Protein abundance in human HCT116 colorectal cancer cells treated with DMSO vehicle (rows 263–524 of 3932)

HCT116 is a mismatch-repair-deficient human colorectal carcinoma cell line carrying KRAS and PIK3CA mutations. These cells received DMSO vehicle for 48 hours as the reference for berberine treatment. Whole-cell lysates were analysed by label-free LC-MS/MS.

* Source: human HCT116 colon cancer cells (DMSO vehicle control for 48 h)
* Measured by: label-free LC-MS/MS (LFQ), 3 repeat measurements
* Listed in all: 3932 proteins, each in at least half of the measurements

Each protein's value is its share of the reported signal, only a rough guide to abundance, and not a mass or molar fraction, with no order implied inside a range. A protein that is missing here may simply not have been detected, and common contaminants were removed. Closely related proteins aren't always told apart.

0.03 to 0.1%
* AARS1 Alanine--tRNA ligase, cytoplasmic [P49588]
* ABCE1 ATP-binding cassette sub-family E member 1 [P61221]
* ABHD10 Palmitoyl-protein thioesterase ABHD10, mitochondrial [Q9NUJ1]
* ACAT1 Acetyl-CoA acetyltransferase, mitochondrial [P24752]
* ACTN1 Alpha-actinin-1 [P12814]
* ACTR3 Actin-related protein 3 [P61158]
* ADH5 Alcohol dehydrogenase class-3 [P11766]
* AK2 Adenylate kinase 2, mitochondrial [P54819]
* ALDOC Fructose-bisphosphate aldolase C [P09972]
* ALYREF THO complex subunit 4 [Q86V81]
* ANKLE2 Ankyrin repeat and LEM domain-containing protein 2 [Q86XL3]
* ANP32A Acidic leucine-rich nuclear phosphoprotein 32 family member A [P39687]
* ANXA3 Annexin A3 [P12429]
* ANXA6 Annexin A6 [P08133]
* AP2B1 AP-2 complex subunit beta [P63010]
* APEX1 DNA repair nuclease/redox regulator APEX1 [P27695]
* ASNS Asparagine synthetase [glutamine-hydrolyzing] [P08243]
* ATIC Bifunctional purine biosynthesis protein ATIC [P31939]
* ATP2A2 Sarcoplasmic/endoplasmic reticulum calcium ATPase 2 [P16615]
* ATP5F1C ATP synthase F(1) complex subunit gamma, mitochondrial [P36542]
* BANF1 Barrier-to-autointegration factor [O75531]
* BSG Basigin [P35613]
* BZW1 eIF5-mimic protein 2 [Q7L1Q6]
* CACYBP Calcyclin-binding protein [Q9HB71]
* CAD Multifunctional protein CAD [P27708]
* CALU Calumenin [O43852]
* CAND1 Cullin-associated NEDD8-dissociated protein 1 [Q86VP6]
* CAPN1 Calpain-1 catalytic subunit [P07384]
* CAPRIN1 Caprin-1 [Q14444]
* CCAR2 Cell cycle and apoptosis regulator protein 2 [Q8N163]
* CD44 CD44 antigen [P16070]
* CDC37 Hsp90 co-chaperone Cdc37 [Q16543]
* CDC42 Cell division control protein 42 homolog [P60953]
* CHD4 Chromodomain-helicase-DNA-binding protein 4 [Q14839]
* CHORDC1 Cysteine and histidine-rich domain-containing protein 1 [Q9UHD1]
* COPA Coatomer subunit alpha [P53621]
* COPG1 Coatomer subunit gamma-1 [Q9Y678]
* COTL1 Coactosin-like protein [Q14019]
* CPNE3 Copine-3 [O75131]
* CROCC Rootletin [Q5TZA2]
* CS Citrate synthase, mitochondrial [O75390]
* CTNNA1 Catenin alpha-1 [P35221]
* CTNNB1 Catenin beta-1 [P35222]
* CTNND1 Catenin delta-1 [O60716]
* CYB5B Cytochrome b5 type B [O43169]
* CYCS Cytochrome c [P99999]
* DARS1 Aspartate--tRNA ligase, cytoplasmic [P14868]
* DBN1 Drebrin [Q16643]
* DDB1 DNA damage-binding protein 1 [Q16531]
* DDOST Dolichyl-diphosphooligosaccharide--protein glycosyltransferase 48 kDa subunit [P39656]
* DDX21 Nucleolar RNA helicase 2 [Q9NR30]
* DDX46 Probable ATP-dependent RNA helicase DDX46 [Q7L014]
* DDX54 ATP-dependent RNA helicase DDX54 [Q8TDD1]
* DECR1 2,4-dienoyl-CoA reductase [(3E)-enoyl-CoA-producing], mitochondrial [Q16698]
* DHX15 ATP-dependent RNA helicase DHX15 [O43143]
* DSP Desmoplakin [P15924]
* ECI1 Enoyl-CoA delta isomerase 1, mitochondrial [P42126]
* EEF1A2 Elongation factor 1-alpha 2 [Q05639]
* EFTUD2 116 kDa U5 small nuclear ribonucleoprotein component [Q15029]
* EIF2S1 Eukaryotic translation initiation factor 2 subunit 1 [P05198]
* EIF2S2 Eukaryotic translation initiation factor 2 subunit 2 [P20042]
* EIF2S3/EIF2S3B Eukaryotic translation initiation factor 2 subunit 3 [P41091]
* EIF3C/EIF3CL Eukaryotic translation initiation factor 3 subunit C [Q99613]
* EIF3D Eukaryotic translation initiation factor 3 subunit D [O15371]
* EIF3E Eukaryotic translation initiation factor 3 subunit E [P60228]
* EIF3H Eukaryotic translation initiation factor 3 subunit H [O15372]
* EIF3I Eukaryotic translation initiation factor 3 subunit I [Q13347]
* EIF3L Eukaryotic translation initiation factor 3 subunit L [Q9Y262]
* EIF4B Eukaryotic translation initiation factor 4B [P23588]
* EIF4H Eukaryotic translation initiation factor 4H [Q15056]
* EIF5B Eukaryotic translation initiation factor 5B [O60841]
* EIF6 Eukaryotic translation initiation factor 6 [P56537]
* EML4 Echinoderm microtubule-associated protein-like 4 [Q9HC35]
* ENO2 Gamma-enolase [P09104]
* EPCAM Epithelial cell adhesion molecule [P16422]
* FARSB Phenylalanine--tRNA ligase beta subunit [Q9NSD9]
* FBL rRNA 2'-O-methyltransferase fibrillarin [P22087]
* FEN1 Flap endonuclease 1 [P39748]
* FUBP1 Far upstream element-binding protein 1 [Q96AE4]
* FUS RNA-binding protein FUS [P35637]
* G3BP1 Ras GTPase-activating protein-binding protein 1 [Q13283]
* G6PD Glucose-6-phosphate 1-dehydrogenase [P11413]
* GARS1 Glycine--tRNA ligase [P41250]
* GLG1 Golgi apparatus protein 1 [Q92896]
* GLO1 Lactoylglutathione lyase [Q04760]
* GLUD1/GLUD2 Glutamate dehydrogenase 1, mitochondrial [P00367]
* GMPS GMP synthase [glutamine-hydrolyzing] [P49915]
* GNB1 Guanine nucleotide-binding protein G(I)/G(S)/G(T) subunit beta-1 [P62873]
* GOT1 Aspartate aminotransferase, cytoplasmic [P17174]
* GOT2 Aspartate aminotransferase, mitochondrial [P00505]
* GSN Gelsolin [P06396]
* GSR Glutathione reductase, mitochondrial [P00390]
* GSTO1 Glutathione S-transferase omega-1 [P78417]
* H1-0 Histone H1.0 [P07305]
* H2AZ2/H2AZ1 Histone H2A.V [Q71UI9]
* HADHA Trifunctional enzyme subunit alpha, mitochondrial [P40939]
* HDGF Hepatoma-derived growth factor [P51858]
* HINT1 Adenosine 5'-monophosphoramidase HINT1 [P49773]
* HMGA1 High mobility group protein HMG-I/HMG-Y [P17096]
* HMGB2 High mobility group protein B2 [P26583]
* HNRNPAB Heterogeneous nuclear ribonucleoprotein A/B [Q99729]
* HNRNPDL Heterogeneous nuclear ribonucleoprotein D-like [O14979]
* HNRNPR Heterogeneous nuclear ribonucleoprotein R [O43390]
* HUWE1 E3 ubiquitin-protein ligase HUWE1 [Q7Z6Z7]
* HYOU1 Hypoxia up-regulated protein 1 [Q9Y4L1]
* IARS1 Isoleucine--tRNA ligase, cytoplasmic [P41252]
* IDH1 Isocitrate dehydrogenase [NADP] cytoplasmic [O75874]
* ILF2 Interleukin enhancer-binding factor 2 [Q12905]
* IMMT MICOS complex subunit MIC60 [Q16891]
* IPO7 Importin-7 [O95373]
* ITGB1 Integrin beta-1 [P05556]
* JPT1 Jupiter microtubule associated homolog 1 [Q9UK76]
* KARS1 Lysine--tRNA ligase [Q15046]
* KHDRBS1 KH domain-containing, RNA-binding, signal transduction-associated protein 1 [Q07666]
* KIF5B Kinesin-1 heavy chain [P33176]
* LARS1 Leucine--tRNA ligase, cytoplasmic [Q9P2J5]
* LASP1 LIM and SH3 domain protein 1 [Q14847]
* LRRC59 Leucine-rich repeat-containing protein 59 [Q96AG4]
* LTA4H Leukotriene A-4 hydrolase [P09960]
* MACROH2A1 Core histone macro-H2A.1 [O75367]
* MAT2A S-adenosylmethionine synthase isoform type-2 [P31153]
* MCM2 DNA replication licensing factor MCM2 [P49736]
* MCM4 DNA replication licensing factor MCM4 [P33991]
* MCM5 DNA replication licensing factor MCM5 [P33992]
* MCM7 DNA replication licensing factor MCM7 [P33993]
* MSN Moesin [P26038]
* MT-CO2 Cytochrome c oxidase subunit 2 [P00403]
* MT2A/MT1G/MT1M Metallothionein-2 [P02795]
* MYL12A/MYL12B Myosin regulatory light chain 12A [P19105]
* MYL6 Myosin light polypeptide 6 [P60660]
* MYOF Myoferlin [Q9NZM1]
* NAA15 N-alpha-acetyltransferase 15, NatA auxiliary subunit [Q9BXJ9]
* NACA Nascent polypeptide-associated complex subunit alpha, muscle-specific form [E9PAV3]
* NAP1L1 Nucleosome assembly protein 1-like 1 [P55209]
* NARS1 Asparagine--tRNA ligase, cytoplasmic [O43776]
* NOLC1 Nucleolar and coiled-body phosphoprotein 1 [Q14978]
* NOP56 Nucleolar protein 56 [O00567]
* NOP58 Nucleolar protein 58 [Q9Y2X3]
* NPEPPS Puromycin-sensitive aminopeptidase [P55786]
* NQO1 NAD(P)H dehydrogenase [quinone] 1 [P15559]
* NUDC Nuclear migration protein nudC [Q9Y266]
* NUMA1 Nuclear mitotic apparatus protein 1 [Q14980]
* OAT Ornithine aminotransferase, mitochondrial [P04181]
* OLA1 Obg-like ATPase 1 [Q9NTK5]
* PDCD6IP Programmed cell death 6-interacting protein [Q8WUM4]
* PDIA6 Protein disulfide-isomerase A6 [Q15084]
* PHGDH D-3-phosphoglycerate dehydrogenase [O43175]
* PLIN3 Perilipin-3 [O60664]
* PPP1CA Serine/threonine-protein phosphatase PP1-alpha catalytic subunit [P62136]
* PRDX3 Thioredoxin-dependent peroxide reductase, mitochondrial [P30048]
* PRDX4 Peroxiredoxin-4 [Q13162]
* PRDX5 Peroxiredoxin-5, mitochondrial [P30044]
* PRMT1 Protein arginine N-methyltransferase 1 [Q99873]
* PRPF19 Pre-mRNA-processing factor 19 [Q9UMS4]
* PSAT1 Phosphoserine aminotransferase [Q9Y617]
* PSMA1 Proteasome subunit alpha type-1 [P25786]
* PSMA4 Proteasome subunit alpha type-4 [P25789]
* PSMA5 Proteasome subunit alpha type-5 [P28066]
* PSMA6 Proteasome subunit alpha type-6 [P60900]
* PSMA7 Proteasome subunit alpha type-7 [O14818]
* PSMC1 26S proteasome regulatory subunit 4 [P62191]
* PSMC2 26S proteasome regulatory subunit 7 [P35998]
* PSMC4 26S proteasome regulatory subunit 6B [P43686]
* PSMC5 26S proteasome regulatory subunit 8 [P62195]
* PSMD1 26S proteasome non-ATPase regulatory subunit 1 [Q99460]
* PSMD11 26S proteasome non-ATPase regulatory subunit 11 [O00231]
* PSMD13 26S proteasome non-ATPase regulatory subunit 13 [Q9UNM6]
* PSMD2 26S proteasome non-ATPase regulatory subunit 2 [Q13200]
* PSMD3 26S proteasome non-ATPase regulatory subunit 3 [O43242]
* PTMS Parathymosin [P20962]
* PUF60 Poly(U)-binding-splicing factor PUF60 [Q9UHX1]
* PYCR1 Pyrroline-5-carboxylate reductase 1, mitochondrial [P32322]
* PYGL Glycogen phosphorylase, liver form [P06737]
* QARS1 Glutamine--tRNA ligase [P47897]
* RAB11B Ras-related protein Rab-11B [Q15907]
* RAB1A Ras-related protein Rab-1A [P62820]
* RAB6A Ras-related protein Rab-6A [P20340]
* RAB7A Ras-related protein Rab-7a [P51149]
* RAD23B UV excision repair protein RAD23 homolog B [P54727]
* RANBP1 Ran-specific GTPase-activating protein [P43487]
* RANBP2 E3 SUMO-protein ligase RanBP2 [P49792]
* RARS1 Arginine--tRNA ligase, cytoplasmic [P54136]
* RBM14 RNA-binding protein 14 [Q96PK6]
* RCC1 Regulator of chromosome condensation [P18754]
* RCC2 Protein RCC2 [Q9P258]
* RHOA Transforming protein RhoA [P61586]
* RPA1 Replication protein A 70 kDa DNA-binding subunit [P27694]
* RPL11 Large ribosomal subunit protein uL5 [P62913]
* RPL13A Large ribosomal subunit protein uL13 [P40429]
* RPL14 Large ribosomal subunit protein eL14 [P50914]
* RPL19 Large ribosomal subunit protein eL19 [P84098]
* RPL21 Large ribosomal subunit protein eL21 [P46778]
* RPL22 Large ribosomal subunit protein eL22 [P35268]
* RPL22L1 Ribosomal protein eL22-like [Q6P5R6]
* RPL24 Large ribosomal subunit protein eL24 [P83731]
* RPL28 Large ribosomal subunit protein eL28 [P46779]
* RPL35 Large ribosomal subunit protein uL29 [P42766]
* RPL35A Large ribosomal subunit protein eL33 [P18077]
* RPL36 Large ribosomal subunit protein eL36 [Q9Y3U8]
* RPL38 Large ribosomal subunit protein eL38 [P63173]
* RPLP1 Large ribosomal subunit protein P1 [P05386]
* RPN2 Dolichyl-diphosphooligosaccharide--protein glycosyltransferase subunit 2 [P04844]
* RPS10 Small ribosomal subunit protein eS10 [P46783]
* RPS15A Small ribosomal subunit protein uS8 [P62244]
* RPS16 Small ribosomal subunit protein uS9 [P62249]
* RPS17 Small ribosomal subunit protein eS17 [P08708]
* RPS20 Small ribosomal subunit protein uS10 [P60866]
* RPS23 Small ribosomal subunit protein uS12 [P62266]
* RPS25 Small ribosomal subunit protein eS25 [P62851]
* RPS26/RPS26P11 Small ribosomal subunit protein eS26 [P62854]
* RPS27 Small ribosomal subunit protein eS27 [P42677]
* RPS28 Small ribosomal subunit protein eS28 [P62857]
* RPS6 Small ribosomal subunit protein eS6 [P62753]
* RRBP1 Ribosome-binding protein 1 [Q9P2E9]
* RSL1D1 Ribosomal L1 domain-containing protein 1 [O76021]
* RUVBL1 RuvB-like 1 [Q9Y265]
* RUVBL2 RuvB-like 2 [Q9Y230]
* S100A11 Protein S100-A11 [P31949]
* SAFB Scaffold attachment factor B1 [Q15424]
* SDHA Succinate dehydrogenase [ubiquinone] flavoprotein subunit, mitochondrial [P31040]
* SEPTIN9 Septin-9 [Q9UHD8]
* SERPINH1 Serpin H1 [P50454]
* SF3A1 Splicing factor 3A subunit 1 [Q15459]
* SF3B2 Splicing factor 3B subunit 2 [Q13435]
* SF3B3 Splicing factor 3B subunit 3 [Q15393]
* SLC25A3 Solute carrier family 25 member 3 [Q00325]
* SLC25A5 ADP/ATP translocase 2 [P05141]
* SLC3A2 Amino acid transporter heavy chain SLC3A2 [P08195]
* SND1 Staphylococcal nuclease domain-containing protein 1 [Q7KZF4]
* SNRNP70 U1 small nuclear ribonucleoprotein 70 kDa [P08621]
* SNRPD2 Small nuclear ribonucleoprotein Sm D2 [P62316]
* SNRPD3 Small nuclear ribonucleoprotein Sm D3 [P62318]
* SNRPN/SNRPB Small nuclear ribonucleoprotein-associated protein N [P63162]
* SORD Sorbitol dehydrogenase [Q00796]
* SPTBN1 Spectrin beta chain, non-erythrocytic 1 [Q01082]
* SRP14 Signal recognition particle 14 kDa protein [P37108]
* SRSF1 Serine/arginine-rich splicing factor 1 [Q07955]
* SRSF7 Serine/arginine-rich splicing factor 7 [Q16629]
* SSB Lupus La protein [P05455]
* SSRP1 FACT complex subunit SSRP1 [Q08945]
* ST13/ST13P4/ST13P5 Hsc70-interacting protein [P50502]
* STRAP Serine-threonine kinase receptor-associated protein [Q9Y3F4]
* SUMO2/SUMO4 Small ubiquitin-related modifier 2 [P61956]
* SUPT16H FACT complex subunit SPT16 [Q9Y5B9]
* TAGLN2 Transgelin-2 [P37802]
* TARS1 Threonine--tRNA ligase 1, cytoplasmic [P26639]
* TBCA Tubulin-specific chaperone A [O75347]
* THRAP3 Thyroid hormone receptor-associated protein 3 [Q9Y2W1]
* TMPO Lamina-associated polypeptide 2, isoform alpha [P42166]
* TPD52L2 Tumor protein D54 [O43399]
* TPM3 Tropomyosin alpha-3 chain [P06753]
* TPR Nucleoprotein TPR [P12270]
* TUBB8/TUBB8B Tubulin beta-8 chain [Q3ZCM7]
* TXNDC5 Thioredoxin domain-containing protein 5 [Q8NBS9]
* U2AF2 Splicing factor U2AF 65 kDa subunit [P26368]
* UBE2N/UBE2NL Ubiquitin-conjugating enzyme E2 N [P61088]
* UQCRC1 Cytochrome b-c1 complex subunit 1, mitochondrial [P31930]
* UQCRC2 Cytochrome b-c1 complex subunit 2, mitochondrial [P22695]
* XPO1 Exportin-1 [O14980]
* YARS1 Tyrosine--tRNA ligase, cytoplasmic [P54577]
* YBX1 Y-box-binding protein 1 [P67809]
* YBX3 Y-box-binding protein 3 [P16989]